## mIF2, FI21480p1 in Drosophila melanogaster [Q9VAV2]

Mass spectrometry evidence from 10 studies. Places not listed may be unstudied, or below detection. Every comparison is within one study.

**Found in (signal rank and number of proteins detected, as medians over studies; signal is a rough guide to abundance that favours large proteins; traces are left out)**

* flight muscle | #1200 of 2200 (1 study)
* embryo | #1100 of 1600 (1 study)
* head | #2200 of 5300 (3 studies, 1700 to 2500)
* testis | #2600 of 5700 (1 study)
* larva | #3100 of 5000 (1 study)
* prepupa | #3600 of 6900 (1 study)

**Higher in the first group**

* POLγ exonuclease-deficient mtDNA mutator vs tamas wild-type control, in fat body of third instar Drosophila melanogaster larvae: 2.5× (n=4)

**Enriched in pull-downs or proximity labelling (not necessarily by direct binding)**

* UV crosslinked vs non-crosslinked, in oligo-dT polyA+ RNA pull-downs from Drosophila S2 cells: quantified only in UV (n=3)
* formaldehyde crosslinked vs non-crosslinked, in oligo-dT polyA+ RNA pull-downs from Drosophila S2 cells: 5× (n=3)

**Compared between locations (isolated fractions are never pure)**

* jump muscle vs flight muscle, in Drosophila melanogaster: 2.9× lower (n=2)